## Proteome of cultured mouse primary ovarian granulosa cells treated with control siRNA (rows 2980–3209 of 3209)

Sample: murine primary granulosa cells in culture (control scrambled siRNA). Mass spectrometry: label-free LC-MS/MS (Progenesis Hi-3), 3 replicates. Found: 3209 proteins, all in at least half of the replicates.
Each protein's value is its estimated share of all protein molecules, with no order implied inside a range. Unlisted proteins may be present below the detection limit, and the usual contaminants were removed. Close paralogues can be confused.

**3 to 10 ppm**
- Active breakpoint cluster region-related protein (Abr)
- Isobutyryl-CoA dehydrogenase, mitochondrial (Acad8)
- Acyl-CoA-binding domain-containing protein 5 (Acbd5)
- Actin filament-associated protein 1 (Afap1)
- Protein argonaute-2 (Ago2)
- A-kinase anchor protein 1, mitochondrial (Akap1)
- RAC-beta serine/threonine-protein kinase (Akt2)
- Anaphase-promoting complex subunit 2 (Anapc2)
- Anaphase-promoting complex subunit 4 (Anapc4)
- Anaphase-promoting complex subunit 5 (Anapc5)
- Ankyrin repeat and MYND domain-containing protein 2 (Ankmy2)
- Ankyrin repeat domain-containing protein 17 (Ankrd17)
- Anillin (Anln)
- Anoctamin-10 (Ano10)
- Amyloid-beta precursor protein (App)
- Brefeldin A-inhibited guanine nucleotide-exchange protein 1 (Arfgef1)
- Brefeldin A-inhibited guanine nucleotide-exchange protein 2 (Arfgef2)
- Rho GTPase-activating protein 28 (Arhgap28)
- Rho guanine nucleotide exchange factor 12 (Arhgef12)
- Rho guanine nucleotide exchange factor 17 (Arhgef17)
- AT-rich interactive domain-containing protein 1A (Arid1a)
- ARL14 effector protein (Arl14ep)
- Tether containing UBX domain for GLUT4 (Aspscr1)
- Isoaspartyl peptidase/L-asparaginase (Asrgl1)
- Sodium/potassium-transporting ATPase subunit beta-2 (Atp1b2)
- Plasma membrane calcium-transporting ATPase 1 (Atp2b1)
- Mitochondrial chaperone BCS1 (Bcs1l)
- BCL2/adenovirus E1B 19 kDa protein-interacting protein 2 (Bnip2)
- Calcium/calmodulin-dependent protein kinase type II subunit beta (Camk2b)
- Guided entry of tail-anchored proteins factor CAMLG (Camlg)
- Carnosine N-methyltransferase (Carnmt1)
- Caspase-8 (Casp8)
- Pre-mRNA-processing factor 17 (Cdc40)
- Cyclin-dependent kinase 4 (Cdk4)
- CDKN2A-interacting protein (Cdkn2aip)
- CDKN2AIP N-terminal-like protein (Cdkn2aipnl)
- CCAAT/enhancer-binding protein beta (Cebpb)
- Centrosomal protein of 170 kDa (Cep170)
- Ceramide transfer protein (Cert1)
- Cingulin (Cgn)
- MICOS complex subunit Mic25 (Chchd6)
- Rab proteins geranylgeranyltransferase component A 1 (Chm)
- CB1 cannabinoid receptor-interacting protein 1 (Cnrip1)
- Conserved oligomeric Golgi complex subunit 8 (Cog8)
- Cytochrome P450 4F3 (Cyp4f3)
- mRNA-decapping enzyme 1A (Dcp1a)
- Disks large-associated protein 4 (Dlgap4)
- Deoxynucleotidyltransferase terminal-interacting protein 2 (Dnttip2)
- Dystrobrevin beta (Dtnb)
- tRNA-dihydrouridine(47) synthase [NAD(P)(+)]-like (Dus3l)
- EGF domain-specific O-linked N-acetylglucosamine transferase (Eogt)
- Band 4.1-like protein 5 (Epb41l5)
- Exocyst complex component 3 (Exoc3)
- Fas apoptotic inhibitory molecule 1 (Faim)
- Filamin-binding LIM protein 1 (Fblim1)
- FYVE, RhoGEF and PH domain-containing protein 3 (Fgd3)
- FK506-binding protein 15 (Fkbp15)
- Ferric-chelate reductase 1 (FRRS1)
- GA-binding protein alpha chain (Gabpa)
- H/ACA ribonucleoprotein complex subunit 1 (Gar1)
- Glutaryl-CoA dehydrogenase, mitochondrial (Gcdh)
- Gem-associated protein 5 (Gemin5)
- Glomulin (Glmn)
- Guanine nucleotide-binding protein subunit alpha-13 (Gna13)
- Bifunctional UDP-N-acetylglucosamine 2-epimerase/N-acetylmannosamine kinase (Gne)
- Glucoside xylosyltransferase 1 (Gxylt1)
- HBS1-like protein (Hbs1l)
- Protein deacetylase HDAC6 (Hdac6)
- HEAT repeat-containing protein 5A (Heatr5a)
- HEAT repeat-containing protein 5B (Heatr5b)
- Huntingtin-interacting protein 1 (Hip1)
- Protein Hook homolog 2 (Hook2)
- (3R)-3-hydroxyacyl-CoA dehydrogenase (Hsd17b8)
- Basement membrane-specific heparan sulfate proteoglycan core protein (Hspg2)
- Importin-8 (Ipo8)
- Probable E3 ubiquitin-protein ligase IRF2BPL (Irf2bpl)
- E3 ubiquitin-protein ligase Itchy (Itch)
- Protein IWS1 homolog (Iws1)
- ER lumen protein-retaining receptor 2 (Kdelr2)
- DNA/RNA-binding protein KIN17 (Kin)
- Serine beta-lactamase-like protein LACTB, mitochondrial (Lactb)
- Laminin subunit alpha-1 (Lama1)
- La-related protein 7 (Larp7)
- DISP complex protein LRCH3 (Lrch3)
- Mannosyl-oligosaccharide 1,2-alpha-mannosidase IA (Man1a1)
- Lysosomal alpha-mannosidase (Man2b1)
- Mediator of RNA polymerase II transcription subunit 23 (Med23)
- Mixed lineage kinase domain-like protein (Mlkl)
- U3 small nucleolar ribonucleoprotein protein MPP10 (Mphosph10)
- Large ribosomal subunit protein uL1m (Mrpl1)
- Large ribosomal subunit protein uL11m (Mrpl11)
- Large ribosomal subunit protein uL15m (Mrpl15)
- Large ribosomal subunit protein uL2m (Mrpl2)
- Large ribosomal subunit protein mL39 (Mrpl39)
- Small ribosomal subunit protein uS15m (Mrps15)
- Small ribosomal subunit protein bS1m (Mrps28)
- Protein misato homolog 1 (Msto1)
- Myotubularin-related protein 9 (Mtmr9)
- Unconventional myosin-Id (Myo1d)
- Unconventional myosin-IXb (Myo9b)
- N-alpha-acetyltransferase 40 (Naa40)
- N-acetylated-alpha-linked acidic dipeptidase 2 (Naalad2)
- N-acetyl-D-glucosamine kinase (Nagk)
- RNA cytidine acetyltransferase (Nat10)
- Neurochondrin (Ncdn)
- Nidogen-1 (Nid1)
- NmrA-like family domain-containing protein 1 (Nmral1)
- Nucleolar protein 14 (Nop14)
- Cytosolic Fe-S cluster assembly factor NUBP2 (Nubp2)
- Protein numb homolog (Numb)
- Nucleoporin Nup43 (Nup43)
- Opioid growth factor receptor (Ogfr)
- Esterase OVCA2 (Ovca2)
- Endoplasmic reticulum protein SC65 (P3h4)
- Pantothenate kinase 1 (Pank1)
- Poly(A) polymerase beta (Papolb)
- Protein RRP5 homolog (Pdcd11)
- 3-phosphoinositide-dependent protein kinase 1 (Pdpk1)
- E3 ubiquitin-protein ligase PDZRN3 (Pdzrn3)
- Retrotransposon-derived protein PEG10 (Peg10)
- Peroxisomal biogenesis factor 3 (Pex3)
- Peroxisomal ATPase PEX6 (Pex6)
- Phosphatidylserine decarboxylase proenzyme, mitochondrial (Pisd)
- Pleckstrin homology domain-containing family O member 2 (Plekho2)
- Pleiotropic regulator 1 (Plrg1)
- Protein PRRC2B (Prrc2b)
- 26S proteasome non-ATPase regulatory subunit 10 (Psmd10)
- Pumilio homolog 1 (Pum1)
- PX domain-containing protein kinase-like protein (Pxk)
- Rab3 GTPase-activating protein catalytic subunit (Rab3gap1)
- Ras-related protein Rab-8B (Rab8b)
- Double-strand-break repair protein rad21 homolog (Rad21)
- DNA repair protein RAD50 (Rad50)
- Ras-related protein Rap-2a (Rap2a)
- Splicing factor 45 (Rbm17/Prc1)
- RNA-binding protein 26 (Rbm26)
- RalBP1-associated Eps domain-containing protein 1 (Reps1)
- Mitochondrial Rho GTPase 2 (Rhot2)
- Antiviral innate immune response receptor RIG-I (Rigi)
- Serine/threonine-protein kinase RIO1 (Riok1)
- RNA polymerase II-associated protein 3 (Rpap3)
- Large ribosomal subunit protein uL30-like 1 (Rpl7l1)
- Replication termination factor 2 (Rtf2)
- RWD domain-containing protein 4 (Rwdd4)
- Protein Smaug homolog 1 (Samd4a)
- SCY1-like protein 2 (Scyl2)
- Swi5-dependent recombination DNA repair protein 1 homolog (Sfr1)
- SH3 domain-binding protein 4 (Sh3bp4)
- Solute carrier family 12 member 6 (Slc12a6)
- Solute carrier family 12 member 9 (Slc12a9)
- Peroxisomal membrane protein PMP34 (Slc25a17)
- Long-chain fatty acid transport protein 1 (Slc27a1)
- Solute carrier family 38 member 10 (Slc38a10)
- Smoothelin (Smtn)
- Cytospin-B (Specc1)
- Cytospin-A (Specc1l)
- Maspardin (Spg21)
- Metalloreductase STEAP2 (Steap2)
- Serine/threonine-protein kinase 38 (Stk38)
- CST complex subunit STN1 (Stn1)
- Syntaxin-18 (Stx18)
- TBC1 domain family member 1 (Tbc1d1)
- TRPM8 channel-associated factor 2 (Tcaf2)
- Thrombospondin-2 (Thbs2)
- Tubulointerstitial nephritis antigen-like (Tinagl1)
- Membralin (Tmem259)
- Proton-transporting V-type ATPase complex assembly regulator TMEM9 (Tmem9)
- DNA topoisomerase 2-beta (Top2b)
- Prosalusin (Tor2a/Tor1a)
- TOX high mobility group box family member 3 (Tox3)
- Protein-tyrosine sulfotransferase 2 (Tpst2)
- tRNA methyltransferase 10 homolog C (Trmt10c)
- Transient receptor potential cation channel subfamily V member 2 (Trpv2)
- Transformation/transcription domain-associated protein (Trrap)
- Hamartin (Tsc1)
- Titin (Ttn)
- Thioredoxin reductase 2, mitochondrial (Txnrd2)
- Ubiquitin-conjugating enzyme E2 Z (Ube2z)
- Ubiquitin-protein ligase E3C (Ube3c)
- E3 ubiquitin-protein ligase UBR3 (Ubr3)
- U3 small nucleolar RNA-associated protein 15 homolog (Utp15)
- Vacuolar protein sorting-associated protein 18 homolog (Vps18)
- Vacuolar protein-sorting-associated protein 36 (Vps36)
- Vacuolar protein sorting-associated protein 51 homolog (Vps51)
- Serine/threonine-protein kinase VRK1 (Vrk1)
- WD repeat-containing protein 70 (Wdr70)
- Serine/threonine-protein kinase WNK1 (Wnk1)
- Serine/threonine-protein kinase WNK2 (Wnk2)
- Serine/threonine-protein kinase WNK4 (Wnk4)
- Pre-mRNA-splicing factor SYF1 (Xab2)
- YTH domain-containing family protein 3 (Ythdf3)
- Zinc finger CCCH domain-containing protein 11A (Zc3h11a)
- Zinc finger CCCH domain-containing protein 14 (Zc3h14)
- Zinc finger CCCH domain-containing protein 18 (Zc3h18)
- Cytoplasmic 60S subunit biogenesis factor ZNF622 (Znf622)
- Zinc finger protein 638 (Znf638)

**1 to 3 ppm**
- ADP-ribosylation factor-like protein 6 (Arl6)
- BRCA2 and CDKN1A-interacting protein (Bccip)
- Protein bicaudal D homolog 2 (Bicd2)
- Crooked neck-like protein 1 (Crnkl1)
- Peroxisomal 2,4-dienoyl-CoA reductase [(3E)-enoyl-CoA-producing] (Decr2)
- Dystrophin (Dmd)
- Exosome complex component RRP41 (Exosc4)
- Exosome complex component RRP45 (Exosc9)
- Golgi-associated PDZ and coiled-coil motif-containing protein (Gopc)
- Integrator complex subunit 1 (Ints1)
- Integrator complex subunit 11 (Ints11)
- Integrator complex subunit 2 (Ints2)
- Amine oxidase [flavin-containing] B (Maob)
- Serine/threonine-protein kinase MARK2 (Mark2)
- Mediator of RNA polymerase II transcription subunit 24 (Med24)
- Complex I intermediate-associated protein 30, mitochondrial (Ndufaf1)
- Peroxisomal membrane protein PEX16 (Pex16)
- Phosphoinositide 3-kinase regulatory subunit 4 (Pik3r4)
- RNA-binding protein 4 (Rbm4)
- Secernin-1 (Scrn1)
- Protein-associating with the carboxyl-terminal domain of ezrin (Scyl3)
- Threonine--tRNA ligase, mitochondrial (Tars2)
- Tubulin-specific chaperone C (Tbcc)
- TRIO and F-actin-binding protein (Triobp)
- tRNA (uracil-5-)-methyltransferase homolog A (Trmt2a)
- UBX domain-containing protein 7 (Ubxn7)
- U3 small nucleolar RNA-associated protein 6 homolog (Utp6)
- Deubiquitinating protein VCPIP1 (Vcpip1)
- Vacuolar protein sorting-associated protein 41 homolog (Vps41)
- Wings apart-like protein homolog (Wapl)
- WASH complex subunit 3 (Washc3)

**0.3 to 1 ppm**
- Collagen alpha-4(VI) chain (Col6a4)
- Unconventional myosin-Va (Myo5a)
- Cohesin subunit SA-1 (Stag1)